NOP16 – Nucleolar protein 16, Candida albicans

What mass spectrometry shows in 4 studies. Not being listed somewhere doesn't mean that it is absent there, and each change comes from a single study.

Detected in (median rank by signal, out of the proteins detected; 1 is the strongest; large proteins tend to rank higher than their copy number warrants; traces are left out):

  cultured cells	rank 1500 of 3600 (3 studies, 1300 to 1600)
  bone marrow-derived macrophages (Mus musculus with Candida albicans)	rank 6300 of 9300 (1 study)

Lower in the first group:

  Candida albicans SC5314 cells | YNB-NAG vs YNB minimal medium | 1.8× (n=4)
  Candida albicans SC5314 cells | Lee medium vs YNB minimal medium | 3.7× (n=4)